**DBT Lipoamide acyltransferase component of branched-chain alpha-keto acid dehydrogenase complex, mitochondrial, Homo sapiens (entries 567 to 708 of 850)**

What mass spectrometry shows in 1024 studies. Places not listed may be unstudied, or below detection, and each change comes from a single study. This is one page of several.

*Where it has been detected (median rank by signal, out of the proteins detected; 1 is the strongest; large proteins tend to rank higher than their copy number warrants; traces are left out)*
  SNU-423 cells [#3600 of 6600 (1 study)]
  SK-OV-3 cells [#3100 of 4900 (2 studies, 3000 to 3100)]
  iPSC-derived astrocytes (Homo sapiens with JC polyomavirus) [#3800 of 7600 (1 study)]
  KG-1a cells [#3400 of 6000 (1 study)]
  OCI-AML5 cells [#3400 of 5900 (1 study)]
  LS174T cells [#3400 of 6000 (1 study)]
  dermal microvascular endothelial cells [#3600 of 6700 (2 studies, 3200 to 4100)]
  A549-ACE2 cells (Homo sapiens with Severe acute respiratory syndrome coronavirus 2) [#3400 of 5700 (3 studies, 3000 to 3800)]
  neural progenitor cells [#3800 of 7300 (3 studies, 1600 to 4200)]
  embryoid bodies [#3800 of 7200 (1 study)]
  SK-N-BE(2)-C cells [#3100 of 4700 (1 study)]
  vertebra [#3400 of 5700 (1 study)]
  A549-ACE2 cells [#3400 of 5700 (3 studies, 2900 to 3700)]
  Mono-Mac-6 cells [#3500 of 6000 (1 study)]
  H9 embryonic stem cells [#3100 of 4600 (1 study)]
  iPSC-derived cortical neurons [#3400 of 5500 (2 studies, 3200 to 3700)]
  A549-ACE2 cells (Homo sapiens with Severe acute respiratory syndrome-related coronavirus) [#3500 of 5700 (1 study)]
  BJ-5ta cells [#3700 of 6400 (1 study)]
  cholangiocytes [#4000 of 7500 (1 study)]
  LM2 cells [#4000 of 7400 (1 study)]
  double-positive cells [#3600 of 5800 (1 study)]
  jejunal enteroids [#3800 of 6700 (1 study)]
  PL-21 cells [#3600 of 5700 (1 study)]
  gingival fibroblasts (Homo sapiens with Human alphaherpesvirus 1) [#3400 of 5200 (1 study)]
  neurons [#3600 of 5800 (1 study)]
  HFFF2 cells [#3900 of 6700 (1 study)]
  MM6 cells [#3700 of 5900 (1 study)]
  cultured breast cell line [#4000 of 6900 (1 study)]
  1BR3-hTERT cells [#4200 of 7400 (1 study)]
  HT-1080 cells [#4500 of 8500 (2 studies, 3200 to 5900)]
  ovarian clear cell carcinoma cells [#3800 of 6100 (1 study)]
  WM239A cells [#4100 of 7200 (1 study)]
  RCC4 cells [#3900 of 6300 (1 study)]
  SW1990 cells [#4100 of 7000 (1 study)]
  hTERT RPE-1 cells [#4400 of 7800 (2 studies, 4100 to 4700)]
  blood neutrophils [#3500 of 5000 (1 study)]
  tumor pericytes [#3700 of 5600 (1 study)]
  umbilical vein endothelial cells [#4000 of 6200 (2 studies, 3900 to 4100)]
  U251 cells [#4200 of 6600 (2 studies, 3600 to 4800)]
  VL-17A cells [#4000 of 6100 (1 study)]
  lymphoma cell lines [#4900 of 9100 (1 study)]
  EGI-1 cells [#3900 of 5800 (1 study)]
  PANC-1 cells [#4700 of 8200 (2 studies, 4100 to 5300)]
  EA.hy926 cells [#4600 of 7900 (2 studies, 4600 to 4700)]
  HFFF2 cells (Homo sapiens with Human betaherpesvirus 5) [#4300 of 6800 (1 study)]
  telencephalic organoids [#4000 of 5900 (1 study)]
  QBI-293 cells [#4400 of 7000 (1 study)]
  HUVEC-CS cells [#4100 of 5900 (1 study)]
  MFM223 and MDA-MB-231 cells [#4400 of 6900 (1 study)]
  TIG-3 cells [#4400 of 6700 (1 study)]

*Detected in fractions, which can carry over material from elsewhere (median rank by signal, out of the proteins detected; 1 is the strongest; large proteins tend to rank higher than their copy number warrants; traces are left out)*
  brain, sarkosyl-insoluble fraction [#120 of 2500 (1 study)]
  angular gyrus, sarkosyl-insoluble fraction [#280 of 7500 (1 study)]
  liver, mitochondria [#73 of 480 (1 study)]
  HCT116 cells, mitochondria [#200 of 2700 (1 study)]
  SH-SY5Y cells, mitochondria [#370 of 3000 (1 study)]
  liver, low-speed pellet [#430 of 3600 (1 study)]
  kidney tubulointerstitium, extracellular matrix-enriched fraction [#280 of 1500 (1 study)]
  liver, RIPA-insoluble fraction [#300 of 1600 (1 study)]
  engineered vascular tissue, ECM-enriched extract (guanidine) [#690 of 7800 (1 study)]
  kidney tubulointerstitium, cellular fraction [#360 of 2000 (1 study)]
  liver, microsomes [#510 of 3800 (1 study)]
  PC-3 cells, membranes [#620 of 4600 (1 study)]
  cerebral cortex, insoluble fraction [#340 of 1200 (1 study)]
  stomach, ultrafiltrate below 10 kDa [#420 of 1700 (1 study)]
  NCI-H358 cells in decellularized lung scaffold, extracellular matrix extract (Homo sapiens with Rattus norvegicus) [#600 of 3000 (1 study)]
  HEK293T cells, mitochondria [#580 of 2700 (2 studies, 540 to 630)]
  glioblastoma cells, mitochondria-associated membranes [#970 of 7500 (1 study)]
  HEK293 cells, mitochondria [#690 of 3100 (6 studies, 430 to 1400)]
  glomerulus, cellular fraction [#590 of 2300 (1 study)]
  cerebral cortex, synaptoneurosomes [#920 of 5400 (1 study)]
  AMO-1 cells, cell surface [#780 of 3400 (1 study)]
  metastatic melanoma tissue, extracellular vesicles [#1100 of 6000 (1 study)]
  LNCaP cells, extracellular vesicles [#860 of 3800 (1 study)]
  spinal cord, synaptoneurosomes [#1000 of 5500 (1 study)]
  angular gyrus, Sarkosyl-soluble fraction [#960 of 4000 (1 study)]
  NCCIT cells, membranes [#880 of 3400 (1 study)]
  PC-3 cells, extracellular vesicles [#980 of 3600 (1 study)]
  brain white matter, myelin [#1300 of 4600 (1 study)]
  engineered vascular tissue, soluble extract [#2100 of 8100 (1 study)]
  fibroblasts, organelles [#1900 of 6700 (1 study)]
  fibroblasts, organelles (Homo sapiens with Murine respirovirus) [#2000 of 6700 (1 study)]

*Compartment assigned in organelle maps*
  mitochondrion [U2OS cells, Flp-In 293 cells, MRC-5 cells, fibroblasts, HFFF2 cells, liver, HEK293 cells, SGBS adipocytes, THP-1 cells, iNeurons, iPSC-CMs, CFBE41o- cells, A549 cells]

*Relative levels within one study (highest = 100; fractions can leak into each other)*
  endometrium cancer cell lines 100, prostate cancer cell lines 99, upper aerodigestive tract cancer cell lines 91, autonomic ganglia cancer cell lines 81, down to thyroid cancer cells 38
  SK-BR-3 cells 100, HCC70 cells 91, HCC1937 cells 83, HCC1954 cells 66, down to BT-549 cells 45
  HCC1419 cells 100, HCC38 cells 79, T47D cells 75, SUM149PT cells 60, down to CAL-51 cells 40
  HCC2157 cells 100, HCC1937 cells 90, MDA-MB-453 cells 64, SUM185PE cells 62, down to BT-549 cells 43
  hepatocytes 100, Kupffer cells 11, hepatic stellate cells 2, liver sinusoidal endothelial cells 1
  HL-60 cells 100, ME-1 cells 81, SD-1 cells 56, THP-1 cells 54, down to U-937 cells 21
  A375 cells 100, SK-MEL-3 cells 99, RPMI-7951 cells 86, G-361 cells 65, down to SK-MEL-1 cells 29
  Kasumi-10 cells 100, ALL-PO cells 93, COG-LL-355h cells 89, TALL-104 cells 86, down to HPB-ALL cells 42
  KYSE-270 cells 100, SU.86.86 cells 30, COR-L24 cells 23, TT cells 10
  adipocytes 100, white adipose tissue 53, stromal vascular fraction 45
  HEK293T cells 100, HCT116 cells 73, RPE1 cells 59, U2OS cells 57
  SNU-387 cells 100, SNU-182 cells 80, HuH-1 cells 79, Huh7 cells 77, down to HLF cells 31
  A431 cells 100, Jurkat cells 37, LPS141 cells 34, K562 cells 28, down to SK-MEL-147 cells 20
  Panc 10.05 cells 100, HPAC cells 70, MIA PaCa-2 cells 42, AsPC-1 cells 36, down to PANC-1 cells 8
  LNCaP cells 100, HEK293 cells 10, Jurkat cells 9, RKO cells 8, down to U2OS cells 3
  KURAMOCHI cells 100, OVSAHO cells 91, A2780 cells 49, NIH:OVCAR-3 cells 49, down to JHOC-5 cells 22
  MCF10A cells 100, BT-549 cells 4, MDA-MB-231 cells 3
  fractions of MDA-MB-231 cells: motile vesicles 100, blebbisomes 67, large extracellular vesicles 42, small extracellular vesicles 5

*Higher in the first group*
  human 1BR3-hTERT immortalized fibroblasts | 6 Gy irradiation (48 h) vs untreated, in PBRM1 knockout cells | 1.5x (n=2)
  human bone marrow-derived mesenchymal stromal cells expanded in culture | adipogenic differentiation (14 days) vs undifferentiated | 5.5x (n=5)
  10-week cortical organoids differentiated from human induced pluripotent stem cells vs human induced pluripotent stem cells (UCLiOO017-A-1 line) | cortical organoids (IDMA medium) vs undifferentiated iPSCs | 2x (n=3)
  10-week cortical organoids differentiated from human induced pluripotent stem cells vs human induced pluripotent stem cells (UCLiOO017-A-1 line) | cortical organoids (BrainPhys medium) vs undifferentiated iPSCs | 2.2x (n=3)
  human neocortex-derived neuroepithelial stem cell cultures | 30 days of differentiation vs undifferentiated stem cells | 2.7x (n=3)
  human neocortex-derived neuroepithelial stem cell cultures | 60 days of differentiation vs undifferentiated stem cells | 4.8x (n=3)
  human neocortex-derived neuroepithelial stem cell cultures | 90 days of differentiation vs undifferentiated stem cells | 4.3x (n=3)
  human neocortex-derived neuroepithelial stem cell cultures | 120 days of differentiation vs undifferentiated stem cells | 4x (n=2)
  adipocytes differentiated in culture from stromal vascular fraction cells of human subcutaneous adipose tissue | rosiglitazone vs solvent control | 5x (n=7)
  laser-microdissected epithelial cells from human fallopian tube lesions and high-grade serous carcinoma | STIL vs FOXJ1-negative epithelium | 1.5x (n=8)
  laser-microdissected epithelial cells from human fallopian tube lesions and high-grade serous carcinoma | p53 signature vs FOXJ1-negative epithelium | 1.6x (n=5)
  human HCT116 colorectal cancer cells | CSC-enriched spheroids in serum-free 3D culture vs adherent parental cells in serum-containing medium | 1.8x (n=3)
  human HEK293 wild-type cells | hypoxia (1% O2, 1 week) vs normoxia (21% O2) | 1.8x (n=3)
  human HEK293T cells | chronic heat stress 39 °C for 1 day vs 37 °C, wild type | 1.6x (n=3)
  human HEK293T cells | chronic heat stress 39 °C for 4 days vs 37 °C, wild type | 2x (n=3)
  human HEK293T cells | chronic heat stress 39 °C for 1 day vs 37 °C, Hsp90α knockout | 1.5x (n=3)
  human HEK293T cells | chronic heat stress 39 °C for 4 days vs 37 °C, Hsp90α knockout | 1.9x (n=3)
  human HEK293T cells | chronic heat stress 39 °C for 4 days vs 37 °C, Hsp90β knockout | 1.9x (n=3)
  human induced pluripotent stem cells undergoing hepatogenic differentiation | day 12 of HC3X differentiation vs day 0 undifferentiated | 5.9x (n=4)
  human induced pluripotent stem cells undergoing hepatogenic differentiation | day 20 of HC3X differentiation vs day 0 undifferentiated | 3.9x (n=4)
  human HMC3 microglial cells | narciclasine (24 h) vs DMSO | 1.5x (n=3)
  human HMC3 microglial cells | Torin2 (24 h) vs DMSO | 1.8x (n=3)
  human Huh7 hepatoma cells | MERS-CoV infection (24 h) vs mock | 1.4x (n=3)
  human imBMEP-A immortalized bone marrow erythroid progenitor cells | day 7 vs day 0 of differentiation | 1.7x (n=8)
  NP-40-insoluble fraction of human IMR90 lung fibroblasts | replicative senescent vs proliferative | 1.6x (n=4)
  NP-40-insoluble fraction of human IMR90 lung fibroblasts | replicative senescent vs proliferative, both ATP-supplemented | 1.5x (n=4)
  proliferative early-passage human IMR90 lung fibroblasts | Inflachromene (5 days) vs untreated | 2.1x (n=3)
  proliferative early-passage human IMR90 lung fibroblasts | serum starvation (0.01% FBS, 1 day) vs complete medium | 1.9x (n=3)
  induced hepatocytes differentiated from human iPSCs in culture vs human induced pluripotent stem cells | induced hepatocytes vs iPSCs, both control | 3x (n=5)
  human hiPSC-derived Ngn2-induced neurons vs human hiPSCs | Ngn2-induced neurons (18 days) vs hiPSCs | 2.7x (n=2)
  human iPSC-derived cells carrying doxycycline-inducible NGN2, cultured feeder-free | day 14 of neuronal induction vs undifferentiated iPSCs | 1.8x (n=3)
  human iPSC-derived cardiomyocytes | day 60 vs day 5 of maturation, wild type | 4.7x (n=3)
  human iPSC-derived cardiomyocytes | day 60 vs day 5 of maturation, cTnC D65A mutant | 3x (n=3)
  human induced pluripotent stem cells differentiated into keratinocytes in culture | day 17 of differentiation vs day 0 | 2.2x (n=5)
  human NGN3-inducible iPSC-derived neurons (NGN3m line) differentiated in culture | day 5 vs day 3 of doxycycline-induced NGN3 differentiation | 1.5x (n=3)
  human Ff-I01 iPSCs differentiated into hepatocyte-like cells in 2D culture | day 7 of differentiation vs day 0 iPSCs | 1.5x (n=3)
  human Ff-I01 iPSCs differentiated into hepatocyte-like cells in 2D culture | day 9 of differentiation vs day 0 iPSCs | 1.5x (n=3)
  human Ff-I01 iPSCs differentiated into hepatocyte-like cells in 2D culture | day 11 of differentiation vs day 0 iPSCs | 1.7x (n=3)
  human Ff-I01 iPSCs differentiated into hepatocyte-like cells in 2D culture | day 13 of differentiation vs day 0 iPSCs | 2.9x (n=3); this study has 2 more such comparisons
  human Jurkat T cells | activation for 6 h vs unstimulated | 1.6x (n=3)
  human K029A melanoma cells | chronic BRAF-inhibitor resistant vs parental, both DMSO-treated | 1.5x (n=3)